## CARD17 (caspase recruitment domain family member 17) in Homo sapiens [ENSP00000364859.1]

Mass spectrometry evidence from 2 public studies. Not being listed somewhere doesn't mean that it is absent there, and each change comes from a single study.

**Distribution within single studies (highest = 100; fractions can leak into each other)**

* MOLT-13 cells 100, TALL-104 cells 74, NALL-1 cells 48, SUP-B15 cells 29, down to COG-LL-402h cells 6

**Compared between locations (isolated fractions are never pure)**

* nucleus vs cytosol, resting cells — Homo sapiens CD4+ T cells — 2× lower (n=3)
* membrane/organelle fraction vs cytosol, resting cells — Homo sapiens CD4+ T cells — 3.2× lower (n=3)